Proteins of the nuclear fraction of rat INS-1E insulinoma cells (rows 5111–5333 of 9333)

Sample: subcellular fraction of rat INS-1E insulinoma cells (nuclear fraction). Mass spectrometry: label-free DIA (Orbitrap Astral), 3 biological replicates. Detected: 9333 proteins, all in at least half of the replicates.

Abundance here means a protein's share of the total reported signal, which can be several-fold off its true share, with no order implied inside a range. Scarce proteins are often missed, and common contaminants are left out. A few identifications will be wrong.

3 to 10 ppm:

| gene name | description |
| --- | --- |
| Aasdhppt | L-aminoadipate-semialdehyde dehydrogenase-phosphopantetheinyl transferase |
| Aco1 | Aconitase 1 |
| Acox1 | Peroxisomal acyl-coenzyme A oxidase 1 |
| Ahsa1 | Activator of 90 kDa heat shock protein ATPase homolog 1 |
| Aip | AH receptor-interacting protein |
| Akap10 | A-kinase anchoring protein 10 |
| Aktip | AKT-interacting protein |
| Amph | Amphiphysin |
| Ankrd44 | Ankyrin repeat domain 44 |
| Arl15 | ADP-ribosylation factor like GTPase 15 |
| Arl2 | ADP-ribosylation factor-like protein 2 |
| Arl6 | ADP-ribosylation factor-like protein 6 |
| Atf7 | Cyclic AMP-dependent transcription factor ATF-7 |
| Atf7ip | Activating transcription factor 7 interacting protein |
| Atf7ip2 | Activating transcription factor 7 interacting protein 2 |
| Atp4a | Potassium-transporting ATPase alpha chain 1 |
| Bcas3 | BCAS3 microtubule associated cell migration factor |
| Bod1l1 | Biorientation of chromosomes in cell division 1-like 1 |
| Brk1 | Protein BRICK1 |
| Brms1 | Breast cancer metastasis-suppressor 1 homolog |
| C10h5orf15 | Similar to human chromosome 5 open reading frame 15 |
| C2cd3 | C2 domain-containing protein 3 |
| Camk1 | Calcium/calmodulin-dependent protein kinase type 1 |
| Ccdc181 | Coiled-coil domain-containing protein 181 |
| Ccdc22 | Coiled-coil domain-containing protein 22 |
| Ccdc90b | Coiled-coil domain-containing protein 90B, mitochondrial |
| Cdk19 | cyclin-dependent kinase |
| Cdk2 | Cyclin-dependent kinase 2 |
| Cdk4 | Cyclin-dependent kinase 4 |
| Cep350 | Centrosomal protein 350 |
| Cep72 | Centrosomal protein of 72 kDa |
| Cep85l | Centrosomal protein 85-like |
| Cers1 | Growth differentiation factor 1 |
| Cfdp1 | Craniofacial development protein 1 |
| Chmp1b | Charged multivesicular body protein 1B |
| Chmp3 | Charged multivesicular body protein 3 |
| Ckb | Creatine kinase B-type |
| Cln3 | Battenin |
| Cnot6 | CCR4-NOT transcription complex subunit 6 |
| Cops5 | COP9 signalosome complex subunit 5 |
| Crybg3 | Crystallin beta-gamma domain containing 3 |
| Ctbs | Di-N-acetylchitobiase |
| Ctns | Cystinosin, lysosomal cystine transporter |
| Cuedc1 | CUE domain containing 1 |
| Cyp2s1 | Cytochrome P450 |
| Dcaf11 | DDB1- and CUL4-associated factor 11 |
| Dennd10 | DENN domain containing 10 |
| Dhrs13 | Dehydrogenase/reductase 13 |
| Diaph3 | Protein diaphanous homolog 3 |
| Dlx2 | Distal-less homeobox 2 |
| Dnal4 | Dynein light chain |
| Dym | Dymeclin |
| Elavl2 | ELAV-like protein |
| Enah | Protein enabled homolog |
| Eogt | EGF domain-specific O-linked N-acetylglucosamine transferase |
| Epb41l5 | Band 4.1-like protein 5 |
| Epc1 | Enhancer of polycomb homolog |
| Epc2 | Enhancer of polycomb homolog |
| Epha8 | Ephrin type-A receptor 8 |
| Erg28 | Ergosterol biosynthesis 28 homolog |
| Fam193a | Family with sequence similarity 193, member A |
| Fam241b | Family with sequence similarity 241 member B |
| Fam76a | Family with sequence similarity 76, member A |
| Fam98c | Family with sequence similarity 98, member C |
| Farsb | Phenylalanine--tRNA ligase beta subunit |
| Fbxo2 | F-box protein 2 |
| Fermt2 | FERM domain containing kindlin 2 |
| Foxk1 | Forkhead box protein K1 |
| Gba2 | Non-lysosomal glucosylceramidase |
| Gcnt2 | Glucosaminyl (N-acetyl) transferase 2 |
| Gfm2 | Ribosome-releasing factor 2, mitochondrial |
| Golm1 | Golgi membrane protein 1 |
| Gpd1 | Glycerol-3-phosphate dehydrogenase [NAD(+)], cytoplasmic |
| Gpr108 | Protein GPR108 |
| Guk1 | Guanylate kinase |
| Hcn4 | Potassium/sodium hyperpolarization-activated cyclic nucleotide-gated channel 4 |
| Heca | Hdc homolog, cell cycle regulator |
| Hgfac | Hepatocyte growth factor activator serine protease |
| Hipk3 | Homeodomain-interacting protein kinase 3 |
| Hirip3 | HIRA interacting protein 3 |
| Hmgcl | Hydroxymethylglutaryl-CoA lyase, mitochondrial |
| Hsbp1 | Heat shock factor-binding protein 1 |
| Ifi35 | Interferon-induced protein 35 |
| Ift172 | Intraflagellar transport 172 |
| Impdh2 | Inosine-5'-monophosphate dehydrogenase 2 |
| Inpp5k | Inositol polyphosphate-5-phosphatase K |
| Kbtbd11 | Kelch repeat and BTB domain containing 11 |
| Kcnab2 | Voltage-gated potassium channel subunit beta-2 |
| Klc4 | Kinesin light chain 4 |
| Lamb1 | Laminin subunit beta-1 |
| Lmbrd1 | Lysosomal cobalamin transport escort protein LMBD1 |
| Lrfn1 | Leucine-rich repeat and fibronectin type III domain-containing protein 1 |
| Lrrc73 | Leucine-rich repeat-containing protein 73 |
| Map3k3 | Mitogen activated protein kinase kinase kinase 3 |
| Map4 | Microtubule-associated protein |
| Mapt | Microtubule-associated protein |
| Mark1 | Serine/threonine-protein kinase MARK1 |
| Mat2a | S-adenosylmethionine synthase isoform type-2 |
| Med22 | Mediator of RNA polymerase II transcription subunit 22 |
| Mid1ip1 | Mid1-interacting protein 1 |
| Mpped2 | Metallophosphoesterase MPPED2 |
| Mrpl30 | Large ribosomal subunit protein uL30m |
| Mrrf | Ribosome-recycling factor, mitochondrial |
| Mtap | S-methyl-5'-thioadenosine phosphorylase |
| Mxi1 | MAX interactor 1, dimerization protein |
| Mynn | Myoneurin |
| Ncaph | Condensin complex subunit 2 |
| Nck1 | Cytoplasmic protein |
| Nipal3 | NIPA-like domain containing 3 |
| Noa1 | Nitric oxide associated 1 |
| Npy | Pro-neuropeptide Y |
| Nrsn1 | Neurensin 1 |
| Nt5c2 | Cytosolic purine 5'-nucleotidase |
| Nudt19 | Acyl-coenzyme A diphosphatase NUDT19 |
| Pak6 | non-specific serine/threonine protein kinase |
| Pcdhb16 | Protocadherin beta 17 |
| Pcmtd1 | Protein-L-isoaspartate O-methyltransferase domain-containing protein 1 |
| Pcyt2 | Ethanolamine-phosphate cytidylyltransferase |
| Pdcd7 | Programmed cell death 7 |
| Pde12 | Phosphodiesterase 12 |
| Pdzd8 | PDZ domain-containing protein 8 |
| Pfn2 | Profilin-2 |
| Pitpnb | Phosphatidylinositol transfer protein beta isoform |
| Plekhh3 | Pleckstrin homology domain-containing family H member 3 |
| Pold3 | DNA polymerase delta subunit 3 |
| Polr1a | DNA-directed RNA polymerase subunit |
| Polr3e | RNA polymerase III subunit E |
| Pomt1 | Protein O-mannosyl-transferase 1 |
| Ppa2 | inorganic diphosphatase |
| Ppm1f | Protein phosphatase 1F |
| Ppm1g | Protein phosphatase 1G |
| Ppme1 | Protein phosphatase methylesterase 1 |
| Ppt2 | Lysosomal thioesterase PPT2 |
| Pptc7 | Protein phosphatase |
| Prkd3 | Serine/threonine-protein kinase |
| Prmt5 | Protein arginine N-methyltransferase 5 |
| Ptcd2 | Pentatricopeptide repeat-containing protein 2, mitochondrial |
| Ptp4a3 | Protein tyrosine phosphatase type IVA 3 |
| Rab34 | Ras-related protein Rab-34 |
| Rab3gap1 | Rab3 GTPase-activating protein catalytic subunit |
| Rab3gap2 | RAB3 GTPase activating non-catalytic protein subunit 2 |
| Ralgapb | Ral GTPase activating protein non-catalytic subunit beta |
| Rapgef1 | Rap guanine nucleotide exchange factor 1 |
| Rapgef2 | Rap guanine nucleotide exchange factor 2 |
| Rasa3 | Ras GTPase-activating protein 3 |
| Ric8a | Chaperone Ric-8A |
| Rims3 | Regulating synaptic membrane exocytosis 3 |
| Rlim | RING-type E3 ubiquitin transferase |
| Rnf121 | Ring finger protein 121 |
| Rspo4 | R-spondin 4 |
| Rtca | RNA 3'-terminal phosphate cyclase |
| Samd4b | Sterile alpha motif domain containing 4B |
| Samd8 | Sterile alpha motif domain containing 8 |
| Selenom | Selenoprotein M |
| Sema4c | Semaphorin 4C |
| Setd5 | SET domain containing 5 |
| Setx | Probable helicase senataxin |
| Sgsm3 | Small G protein signaling modulator 3 |
| Sgta | Small glutamine rich tetratricopeptide repeat co-chaperone alpha |
| Sh3gl1 | Endophilin-A2 |
| Sirpa | Tyrosine-protein phosphatase non-receptor type substrate 1 |
| Slc25a17 | Peroxisomal membrane protein PMP34 |
| Slc25a40 | Mitochondrial glutathione transporter SLC25A40 |
| Slc9a8 | Sodium/hydrogen exchanger |
| Slco3a1 | Solute carrier organic anion transporter family member |
| Slf1 | SMC5-SMC6 complex localization factor 1 |
| Smad4 | Mothers against decapentaplegic homolog 4 |
| Smoc1 | SPARC related modular calcium binding 1 |
| Snx5 | Sorting nexin-5 |
| Sod1 | Superoxide dismutase [Cu-Zn] |
| Sp1 | Transcription factor Sp1 |
| Spats2l | SPATS2-like protein |
| Spg7 | Mitochondrial inner membrane m-AAA protease component paraplegin |
| Ss18 | SS18 subunit of BAF chromatin remodeling complex |
| Ssh2 | protein-serine/threonine phosphatase |
| St3gal2 | CMP-N-acetylneuraminate-beta-galactosamide-alpha-2,3-sialyltransferase 2 |
| St3gal3 | CMP-N-acetylneuraminate-beta-1,4-galactoside alpha-2,3-sialyltransferase |
| St7l | Small ribosomal subunit protein eS6 |
| Stat5b | Signal transducer and activator of transcription |
| Stk16 | Serine/threonine-protein kinase 16 |
| Syn2 | Synapsin-2 |
| Syt11 | Synaptotagmin-11 |
| Tada2b | Transcriptional adaptor 2B |
| Taok2 | non-specific serine/threonine protein kinase |
| Tbc1d19 | TBC1 domain family, member 19 |
| Tdrd7 | Tudor domain-containing protein 7 |
| Tent4a | Terminal nucleotidyltransferase 4A |
| Tgoln2 | Trans-golgi network protein 2 |
| Thnsl1 | Threonine synthase-like 1 |
| Tlcd3a | TLC domain containing 3A |
| Tmem192 | Transmembrane protein 192 |
| Tmem205 | Transmembrane protein 205 |
| Tmem245 | Transmembrane protein 245 |
| Tmem67 | Meckelin |
| Tmem68 | Transmembrane protein 68 |
| Tmem87b | Transmembrane protein 87B |
| Tnfaip3 | Tumor necrosis factor alpha-induced protein 3 |
| Trex1 | exodeoxyribonuclease III |
| Trim9 | Tripartite motif-containing 9 |
| Trip4 | Thyroid hormone receptor interactor 4 |
| Trmt6 | tRNA (adenine(58)-N(1))-methyltransferase non-catalytic subunit TRM6 |
| Trpa1 | Transient receptor potential cation channel subfamily A member 1 |
| Ttyh2 | Protein tweety homolog |
| Ttyh3 | Protein tweety homolog |
| Ubtd2 | Ubiquitin domain containing 2 |
| Unc119b | Malectin |
| Usp5 | Ubiquitin carboxyl-terminal hydrolase |
| Uvrag | UV radiation resistance associated |
| Vmp1 | Vacuole membrane protein 1 |
| Vps39 | VPS39 subunit of HOPS complex |
| Vwa2 | von Willebrand factor A domain containing 2 |
| Wars2 | tryptophan--tRNA ligase |
| Wdr7 | WD repeat-containing protein 7 |
| Wls | Protein wntless homolog |
| Xpnpep1 | X-prolyl aminopeptidase 1 |
| Zdhhc20 | Palmitoyltransferase |
| Zer1 | Zyg-11 related, cell cycle regulator |
| Zfp282 | Zinc finger protein 282 |
| Zfp386 | Zinc finger protein 386 (Kruppel-like) |
| Zfp524 | Zinc finger protein 524 |
| Zfp955b | Zinc finger protein 955B |
| Zmym6 | Zinc finger MYM-type containing 6 |
| Zscan30 | Zinc finger and SCAN domain containing 30 |